**Homospermidine synthase (hss) in Rhizobium favelukesii [W6RFS4]**

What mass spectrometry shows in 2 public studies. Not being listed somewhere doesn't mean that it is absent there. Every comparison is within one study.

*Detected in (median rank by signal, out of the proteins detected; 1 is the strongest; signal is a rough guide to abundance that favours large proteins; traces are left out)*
• cultured cells; #240 of 3300 (1 study)

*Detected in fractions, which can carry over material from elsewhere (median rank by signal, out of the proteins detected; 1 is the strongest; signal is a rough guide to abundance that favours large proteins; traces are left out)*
• cultured cells, membranes; #34 of 2800 (1 study)
• cultured cells, cytosol; #420 of 1800 (1 study)